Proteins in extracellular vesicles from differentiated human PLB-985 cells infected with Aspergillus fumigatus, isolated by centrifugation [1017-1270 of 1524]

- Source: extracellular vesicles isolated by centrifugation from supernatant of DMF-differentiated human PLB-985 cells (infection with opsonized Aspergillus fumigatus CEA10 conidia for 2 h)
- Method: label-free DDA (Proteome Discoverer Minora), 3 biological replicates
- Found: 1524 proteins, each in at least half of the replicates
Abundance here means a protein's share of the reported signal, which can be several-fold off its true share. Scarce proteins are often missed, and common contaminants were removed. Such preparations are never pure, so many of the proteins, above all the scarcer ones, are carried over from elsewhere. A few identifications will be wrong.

- CNPY3, Protein canopy homolog 3 [Q9BT09]; 36 ppm
- ASL, Argininosuccinate lyase [A0A5F9ZHM8]; 36 ppm
- MTDH, Protein LYRIC [Q86UE4]; 36 ppm
- SLC44A2, Choline transporter-like protein 2 [Q8IWA5]; 35 ppm
- RPL36A, 60S ribosomal protein L36a [J3KQN4]; 35 ppm
- SLC2A5, Solute carrier family 2, facilitated glucose transporter member 5 [P22732]; 35 ppm
- APOBR, Apolipoprotein B receptor [A0A4V7I447]; 35 ppm
- SEC22B, Vesicle-trafficking protein SEC22b [O75396]; 35 ppm
- ATPSF0, Uncharacterized protein [A0A3B3ITX4]; 35 ppm
- ABCE1, ATP-binding cassette sub-family E member 1 [P61221]; 35 ppm
- SEC24C, Protein transport protein Sec24C [G5EA31]; 34 ppm
- SLC35A4, SLC35A4 upstream open reading frame protein [L0R6Q1]; 34 ppm
- FKBP2, Peptidyl-prolyl cis-trans isomerase FKBP2 [P26885]; 34 ppm
- PRKCA, Protein kinase C alpha type [P17252]; 34 ppm
- ISOC1, Isochorismatase domain-containing protein 1 [Q96CN7]; 34 ppm
- KCTD12, BTB/POZ domain-containing protein KCTD12 [Q96CX2]; 34 ppm
- RALY, RNA-binding protein Raly [Q5QPL9]; 34 ppm
- VPS37B, Vacuolar protein sorting-associated protein 37B [Q9H9H4]; 34 ppm
- TXNL1, Thioredoxin-like protein 1 [K7ER96]; 34 ppm
- HSD17B12, Very-long-chain 3-oxoacyl-CoA reductase [Q53GQ0]; 34 ppm
- CTPS1, CTP synthase 1 [P17812]; 33 ppm
- SUPT16H, FACT complex subunit SPT16 [Q9Y5B9]; 33 ppm
- TOLLIP, Toll-interacting protein [Q9H0E2]; 33 ppm
- MARK2, Non-specific serine/threonine protein kinase [E7ETY4]; 33 ppm
- EIF3K, Eukaryotic translation initiation factor 3 subunit K [Q9UBQ5]; 33 ppm
- FCGR1A, High affinity immunoglobulin gamma Fc receptor I [P12314]; 33 ppm
- catB, Catalase B [Q92405] from Aspergillus fumigatus; 33 ppm
- SLC12A6, Solute carrier family 12 member 6 [A0A6Q8PH21]; 33 ppm
- ANKRD44, Serine/threonine-protein phosphatase 6 regulatory ankyrin repeat subunit B [Q8N8A2]; 33 ppm
- SH3BGRL, Adapter SH3BGRL [O75368]; 33 ppm
- DLST, Dihydrolipoyllysine-residue succinyltransferase component of 2-oxoglutarate dehydrogenase complex, mitochondrial [P36957]; 33 ppm
- C1QBP, Complement component 1 Q subcomponent-binding protein, mitochondrial [Q07021]; 32 ppm
- ADSS2, Adenylosuccinate synthetase isozyme 2 [P30520]; 32 ppm
- PLIN3, Perilipin-3 [O60664]; 32 ppm
- CSNK2A2, Casein kinase II subunit alpha' [H3BNI9]; 32 ppm
- MYADM, Myeloid-associated differentiation marker [C9JJV6]; 32 ppm
- SMS, Spermine synthase [P52788]; 32 ppm
- AMPD2, AMP deaminase 2 [Q01433]; 32 ppm
- CAPZA2, F-actin-capping protein subunit alpha-2 [P47755]; 32 ppm
- EEF1E1-BLOC1S5, EEF1E1-BLOC1S5 readthrough (NMD candidate) [C9J1V9]; 32 ppm
- SRPRB, Signal recognition particle receptor subunit beta [Q9Y5M8]; 31 ppm
- TPD52L2, Tumor protein D54 [O43399]; 31 ppm
- MAPK14, Mitogen-activated protein kinase 14 [B4E0K5]; 31 ppm
- ILK, 59 kDa serine/threonine-protein kinase [A0A0A0MTH3]; 31 ppm
- UBA2, SUMO-activating enzyme subunit 2 [Q9UBT2]; 31 ppm
- TECR, Very-long-chain enoyl-CoA reductase [Q9NZ01]; 31 ppm
- CMPK1, UMP-CMP kinase [P30085]; 31 ppm
- HPCAL1, Hippocalcin-like protein 1 [P37235]; 31 ppm
- SORL1, Sortilin-related receptor [Q92673]; 31 ppm
- MLEC, Malectin [Q14165]; 31 ppm
- APEX1, DNA repair nuclease/redox regulator APEX1 [P27695]; 30 ppm
- NUDT1, Oxidized purine nucleoside triphosphate hydrolase [P36639]; 30 ppm
- KYAT3, Kynurenine--oxoglutarate transaminase 3 [Q6YP21]; 30 ppm
- BCAP31, B-cell receptor-associated protein 31 [P51572]; 30 ppm
- CHMP2B, Charged multivesicular body protein 2b [A0A087WW88]; 30 ppm
- FUCA1, Tissue alpha-L-fucosidase [P04066]; 30 ppm
- NUDC, Nuclear migration protein nudC [Q9Y266]; 30 ppm
- ARHGAP1, Rho GTPase-activating protein 1 [Q07960]; 30 ppm
- PSMC1, 26S proteasome regulatory subunit 4 [P62191]; 30 ppm
- UCHL3, Ubiquitin carboxyl-terminal hydrolase [A0A087WTB8]; 30 ppm
- IPO7, Importin-7 [O95373]; 30 ppm
- LUC7L2, Putative RNA-binding protein Luc7-like 2 [Q9Y383]; 30 ppm
- ETF1, Eukaryotic peptide chain release factor subunit 1 [B7Z7P8]; 30 ppm
- AFUA_4G06910, Outer mitochondrial membrane protein porin [Q4WNT7] from Aspergillus fumigatus; 30 ppm
- SEPTIN6, Septin-6 [Q14141]; 29 ppm
- TTLL12, Tubulin--tyrosine ligase-like protein 12 [Q14166]; 29 ppm
- PRPS2, Ribose-phosphate pyrophosphokinase 2 [P11908]; 29 ppm
- NOP56, Nucleolar protein 56 [A0A494C128]; 29 ppm
- SUCLG1, Succinate--CoA ligase [ADP/GDP-forming] subunit alpha, mitochondrial [P53597]; 29 ppm
- ELOC, Elongin-C [Q15369]; 29 ppm
- IDH3A, Isocitrate dehydrogenase [H0YKD0]; 29 ppm
- CXCR4, C-X-C chemokine receptor type 4 [P61073]; 29 ppm
- ADK, Adenosine kinase [P55263]; 29 ppm
- DNAJA1, DnaJ homolog subfamily A member 1 [P31689]; 29 ppm
- FDFT1, Squalene synthase [P37268]; 29 ppm
- HNRNPA3, Heterogeneous nuclear ribonucleoprotein A3 [P51991]; 28 ppm
- ANXA2, Annexin [H0YNP5]; 28 ppm
- CHMP6, Charged multivesicular body protein 6 [Q96FZ7]; 28 ppm
- GATD3B, Glutamine amidotransferase-like class 1 domain-containing protein 3B, mitochondrial [A0A0B4J2D5]; 28 ppm
- FARSA, Phenylalanine--tRNA ligase alpha subunit [Q9Y285]; 28 ppm
- HSPH1, Heat shock protein 105 kDa [Q92598]; 28 ppm
- AFUA_5G10550, ATP synthase subunit beta [Q4WV25] from Aspergillus fumigatus; 28 ppm
- GLRX3, Glutaredoxin-3 [O76003]; 28 ppm
- SNRPE, Small nuclear ribonucleoprotein E [P62304]; 28 ppm
- MITD1, MIT domain-containing protein 1 [H7C3Q6]; 28 ppm
- GRK2, Beta-adrenergic receptor kinase 1 [P25098]; 28 ppm
- TUBB6, Tubulin beta-6 chain [Q9BUF5]; 28 ppm
- PGRMC1, Membrane-associated progesterone receptor component 1 [O00264]; 28 ppm
- SPNS1, Protein spinster homolog 1 [Q9H2V7]; 27 ppm
- PARVG, Gamma-parvin [Q9HBI0]; 27 ppm
- CFD, Complement factor D [P00746]; 27 ppm
- DDX6, Probable ATP-dependent RNA helicase DDX6 [P26196]; 27 ppm
- S100A12, Protein S100-A12 [P80511]; 27 ppm
- SARS1, Seryl-tRNA synthetase [Q5T5C7]; 27 ppm
- THOP1, Thimet oligopeptidase [P52888]; 27 ppm
- SCARB2, Lysosome membrane protein 2 [A0A1W2PPU6]; 27 ppm
- RPL37A, Large ribosomal subunit protein eL43 [P61513]; 26 ppm
- THEMIS2, Protein THEMIS2 [Q5TEJ8]; 26 ppm
- RAB4B, Ras-related protein Rab-4B [P61018]; 26 ppm
- EDC4, Enhancer of mRNA-decapping protein 4 [Q6P2E9]; 26 ppm
- GLRX, Glutaredoxin-1 [P35754]; 26 ppm
- TRAP1, Heat shock protein 75 kDa, mitochondrial [Q12931]; 26 ppm
- PREX1, Phosphatidylinositol 3,4,5-trisphosphate-dependent Rac exchanger 1 protein [Q8TCU6]; 26 ppm
- STOML2, Stomatin-like protein 2, mitochondrial [Q9UJZ1]; 26 ppm
- BST2, Bone marrow stromal antigen 2 [Q10589]; 26 ppm
- SRP72, Signal recognition particle subunit SRP72 [O76094]; 25 ppm
- PLBD2, Putative phospholipase B-like 2 [Q8NHP8]; 25 ppm
- PSMB10, Proteasome subunit beta type-10 [P40306]; 25 ppm
- TBCB, Tubulin-folding cofactor B [K7EL99]; 25 ppm
- PPIL1, Peptidyl-prolyl cis-trans isomerase-like 1 [Q9Y3C6]; 25 ppm
- KIF23, Kinesin-like protein KIF23 [A0A7I2V5Y5]; 25 ppm
- GAA, Lysosomal alpha-glucosidase [P10253]; 25 ppm
- EVI2B, Protein EVI2B [P34910]; 25 ppm
- ETFB, Electron transfer flavoprotein subunit beta [P38117]; 25 ppm
- TNFAIP3, Ubiquitinyl hydrolase 1 [A0A087WU80]; 24 ppm
- VPS25, Vacuolar protein-sorting-associated protein 25 [Q9BRG1]; 24 ppm
- VAMP7, Vesicle-associated membrane protein 7 [P51809]; 24 ppm
- DEF6, Differentially expressed in FDCP 6 homolog [Q9H4E7]; 24 ppm
- ELAVL1, ELAV-like protein 1 [Q15717]; 24 ppm
- RAB1A, Ras-related protein Rab-1A [P62820]; 24 ppm
- EMB, Embigin [D6RDX7]; 24 ppm
- MAN2B2, Epididymis-specific alpha-mannosidase [Q9Y2E5]; 24 ppm
- COPS6, COP9 signalosome complex subunit 6 [E7EM64]; 24 ppm
- PFDN5, Prefoldin subunit 5 [Q99471]; 24 ppm
- COPZ1, Coatomer subunit zeta [F8W156]; 23 ppm
- ARHGAP4, Rho GTPase-activating protein 4 [E9PCM6]; 23 ppm
- PSMC5, 26S proteasome regulatory subunit 8 [P62195]; 23 ppm
- SASH3, SAM and SH3 domain-containing protein 3 [O75995]; 23 ppm
- MRI1, Methylthioribose-1-phosphate isomerase [Q9BV20]; 23 ppm
- ARHGAP17, Rho GTPase-activating protein 17 [Q68EM7]; 23 ppm
- SAE1, SUMO-activating enzyme subunit 1 [Q9UBE0]; 23 ppm
- ecm33, Protein ecm33 [Q4WNS8] from Aspergillus fumigatus; 23 ppm
- SNF8, Vacuolar-sorting protein SNF8 [Q96H20]; 23 ppm
- CRLF3, Cytokine receptor-like factor 3 [Q8IUI8]; 23 ppm
- ME2, NAD-dependent malic enzyme, mitochondrial [P23368]; 23 ppm
- RPL38, Large ribosomal subunit protein eL38 [P63173]; 22 ppm
- DLAT, Acetyltransferase component of pyruvate dehydrogenase complex [E9PEJ4]; 22 ppm
- AP3B1, AP-3 complex subunit beta-1 [O00203]; 22 ppm
- EEA1, Early endosome antigen 1 [Q15075]; 22 ppm
- HDAC1, Histone deacetylase 1 [Q13547]; 22 ppm
- SWAP70, Switch-associated protein 70 [Q9UH65]; 22 ppm
- APBB1IP, Amyloid beta A4 precursor protein-binding family B member 1-interacting protein [Q7Z5R6]; 22 ppm
- EXOC7, Exocyst complex component 7 [A0A0A0MSB8]; 22 ppm
- HRG, Histidine-rich glycoprotein [P04196]; 22 ppm
- PSMC4, 26S proteasome regulatory subunit 6B [P43686]; 22 ppm
- PYGB, Glycogen phosphorylase, brain form [P11216]; 21 ppm
- RAD23B, UV excision repair protein RAD23 homolog B [P54727]; 21 ppm
- ALAD, Delta-aminolevulinic acid dehydratase [P13716]; 21 ppm
- DYNC1LI1, Cytoplasmic dynein 1 light intermediate chain 1 [Q9Y6G9]; 21 ppm
- GPS1, COP9 signalosome complex subunit 1 [Q13098]; 21 ppm
- DTYMK, Thymidylate kinase [P23919]; 21 ppm
- SLC25A24, Mitochondrial adenyl nucleotide antiporter SLC25A24 [Q6NUK1]; 21 ppm
- PMPCA, Mitochondrial-processing peptidase subunit alpha [Q10713]; 21 ppm
- ATP11B, Phospholipid-transporting ATPase IF [Q9Y2G3]; 21 ppm
- IDH3B, Isocitrate dehydrogenase [NAD] subunit beta, mitochondrial [O43837]; 21 ppm
- PAFAH1B3, Platelet-activating factor acetylhydrolase IB subunit alpha1 [Q15102]; 21 ppm
- PSMD12, 26S proteasome non-ATPase regulatory subunit 12 [O00232]; 21 ppm
- SIGLEC7, Sialic acid-binding Ig-like lectin 7 [Q9Y286]; 21 ppm
- ALDH9A1, 4-trimethylaminobutyraldehyde dehydrogenase [P49189]; 21 ppm
- ATL3, Atlastin-3 [F5H6I7]; 21 ppm
- GMDS, GDP-mannose 4,6 dehydratase [O60547]; 21 ppm
- UBA6, Ubiquitin-like modifier-activating enzyme 6 [A0AVT1]; 21 ppm
- PSME3, Proteasome activator complex subunit 3 [K7ESG5]; 21 ppm
- H1-10, Histone H1.10 [Q92522]; 21 ppm
- ABCC4, ATP-binding cassette sub-family C member 4 [O15439]; 21 ppm
- GSS, Glutathione synthetase [P48637]; 21 ppm
- SRRT, Serrate RNA effector molecule homolog [Q9BXP5]; 21 ppm
- SLC4A2, Anion exchange protein 2 [A0A7I2V5T6]; 21 ppm
- PLAUR, Urokinase plasminogen activator surface receptor [Q03405]; 20 ppm
- EIF4E, Eukaryotic translation initiation factor 4E [D6RBW1]; 20 ppm
- TST, Thiosulfate sulfurtransferase [Q16762]; 20 ppm
- DCTPP1, dCTP pyrophosphatase 1 [Q9H773]; 20 ppm
- ELMO2, Engulfment and cell motility protein 2 [Q5JVZ5]; 20 ppm
- ACAA1, 3-ketoacyl-CoA thiolase, peroxisomal [H7C131]; 20 ppm
- ARHGAP9, Rho GTPase-activating protein 9 [H0YI36]; 20 ppm
- PSMD1, 26S proteasome non-ATPase regulatory subunit 1 [Q99460]; 20 ppm
- RAC3, Ras-related C3 botulinum toxin substrate 3 [P60763]; 20 ppm
- BPNT1, 3'(2'),5'-bisphosphate nucleotidase 1 [O95861]; 20 ppm
- RPS6KA1, Ribosomal protein S6 kinase alpha-1 [Q15418]; 19 ppm
- AIMP2, Aminoacyl tRNA synthase complex-interacting multifunctional protein 2 [Q13155]; 19 ppm
- ADPGK, ADP-dependent glucokinase [Q9BRR6]; 19 ppm
- APPL1, DCC-interacting protein 13-alpha [Q9UKG1]; 19 ppm
- SNX3, Sorting nexin-3 [O60493]; 19 ppm
- ADCY7, Adenylate cyclase type 7 [P51828]; 19 ppm
- CLEC12A, C-type lectin domain family 12 member A [Q5QGZ9]; 19 ppm
- DPP9, Dipeptidyl peptidase 9 [M0R2A8]; 19 ppm
- AGTRAP, Type-1 angiotensin II receptor-associated protein [Q6RW13]; 19 ppm
- COPS3, COP9 signalosome complex subunit 3 [Q9UNS2]; 19 ppm
- GLIPR1, Glioma pathogenesis-related protein 1 [P48060]; 19 ppm
- AP2A2, AP-2 complex subunit alpha-2 [A0A0G2JS82]; 19 ppm
- RRM1, Ribonucleoside-diphosphate reductase large subunit [P23921]; 19 ppm
- EHD4, EH domain-containing protein 4 [Q9H223]; 19 ppm
- MAPKAPK3, MAP kinase-activated protein kinase 3 [C9J8E1]; 19 ppm
- CEACAM6, Cell adhesion molecule CEACAM6 [P40199]; 19 ppm
- PILRA, Paired immunoglobulin-like type 2 receptor alpha [C9JJ79]; 18 ppm
- SLC2A1, Solute carrier family 2, facilitated glucose transporter member 1 [P11166]; 18 ppm
- SLC25A11, Mitochondrial 2-oxoglutarate/malate carrier protein [Q02978]; 18 ppm
- IGSF8, Immunoglobulin superfamily member 8 [Q969P0]; 18 ppm
- APIP, Methylthioribulose-1-phosphate dehydratase [Q96GX9]; 18 ppm
- RAB5A, Ras-related protein Rab-5A [P20339]; 18 ppm
- BANF1, Barrier-to-autointegration factor [O75531]; 18 ppm
- USO1, General vesicular transport factor p115 [O60763]; 18 ppm
- SEC61B, Protein transport protein Sec61 subunit beta [P60468]; 18 ppm
- THOC6, THO complex subunit 6 [Q86W42]; 18 ppm
- DOK3, Docking protein 3 [D6RAM3]; 18 ppm
- COPS8, COP9 signalosome complex subunit 8 [E9PGT6]; 18 ppm
- CYC1, Cytochrome c1, heme protein, mitochondrial [P08574]; 17 ppm
- CCDC88B, Coiled-coil domain-containing protein 88B [A6NC98]; 17 ppm
- VPS26B, Vacuolar protein sorting-associated protein 26B [Q4G0F5]; 17 ppm
- H2AC6, Histone H2A type 1-C [Q93077]; 17 ppm
- MCM2, DNA replication licensing factor MCM2 [P49736]; 17 ppm
- CDK1, Cyclin-dependent kinase 1 [P06493]; 17 ppm
- MCM5, DNA helicase [B1AHB1]; 17 ppm
- SH3BP1, SH3 domain-binding protein 1 [Q9Y3L3]; 17 ppm
- ARAP1, Arf-GAP with Rho-GAP domain, ANK repeat and PH domain-containing protein 1 [Q96P48]; 17 ppm
- LY75, Lymphocyte antigen 75 [O60449]; 17 ppm
- SEC31A, Protein transport protein Sec31A [H7BXG7]; 17 ppm
- DRG1, Developmentally-regulated GTP-binding protein 1 [Q9Y295]; 17 ppm
- SSR4, Translocon-associated protein subunit delta [P51571]; 17 ppm
- MPST, 3-mercaptopyruvate sulfurtransferase [P25325]; 17 ppm
- SEPTIN9, Septin-9 [K7EL40]; 17 ppm
- BOLA2, BolA-like protein 2 [Q9H3K6]; 17 ppm
- ABCF1, ATP-binding cassette sub-family F member 1 [Q8NE71]; 16 ppm
- MTAP, S-methyl-5'-thioadenosine phosphorylase [Q13126]; 16 ppm
- H3C1, Histone H3.1 [P68431]; 16 ppm
- DDX1, ATP-dependent RNA helicase DDX1 [A0A7I2V4F0]; 16 ppm
- BAG2, BAG family molecular chaperone regulator 2 [O95816]; 16 ppm
- PAK1, Non-specific serine/threonine protein kinase [B3KNX7]; 16 ppm
- PIP4K2A, Phosphatidylinositol 5-phosphate 4-kinase type-2 alpha [P48426]; 16 ppm
- LAMTOR2, Ragulator complex protein LAMTOR2 [Q9Y2Q5]; 16 ppm
- RO60, RNA-binding protein RO60 [P10155]; 16 ppm
- EFR3A, Protein EFR3 homolog A [Q14156]; 16 ppm
- SEC62, Translocation protein SEC62 [Q99442]; 16 ppm
- EXOC4, Exocyst complex component 4 [Q96A65]; 16 ppm
- SPCS1, Microsomal signal peptidase 12 kDa subunit [A0A5F9YFS9]; 16 ppm
- TARDBP, TAR DNA-binding protein 43 [A0A087WX29]; 16 ppm
- RER1, Protein RER1 [Q5T093]; 16 ppm
- TMCO1, Calcium load-activated calcium channel [Q9UM00]; 16 ppm
- SSR1, Signal sequence receptor subunit alpha [C9J3L8]; 16 ppm
- ACSL3, Fatty acid CoA ligase Acsl3 [O95573]; 16 ppm
- WDR77, Methylosome protein WDR77 [Q9BQA1]; 16 ppm
- SEC13, Protein SEC13 homolog [P55735]; 16 ppm
- PTRHD1, Putative peptidyl-tRNA hydrolase PTRHD1 [Q6GMV3]; 16 ppm
- ANP32E, Acidic leucine-rich nuclear phosphoprotein 32 family member E [Q9BTT0]; 16 ppm
- LANCL1, Glutathione S-transferase LANCL1 [F8WDS9]; 16 ppm
- GPX4, Glutathione peroxidase [K7ERP4]; 15 ppm
- TAOK1, Serine/threonine-protein kinase TAO1 [Q7L7X3]; 15 ppm
- TRIM21, E3 ubiquitin-protein ligase TRIM21 [P19474]; 15 ppm
- STT3A, Dolichyl-diphosphooligosaccharide--protein glycosyltransferase subunit STT3A [P46977]; 15 ppm
- 40S, 40S ribosomal protein S15a [H3BN98]; 15 ppm
- CBX3, Chromobox protein homolog 3 [Q13185]; 15 ppm
- PPP1R7, Protein phosphatase 1 regulatory subunit 7 [C9J177]; 15 ppm
- SAR1A, Small COPII coat GTPase SAR1A [Q9NR31]; 15 ppm
- pep2, Vacuolar protease A [O42630] from Aspergillus fumigatus; 15 ppm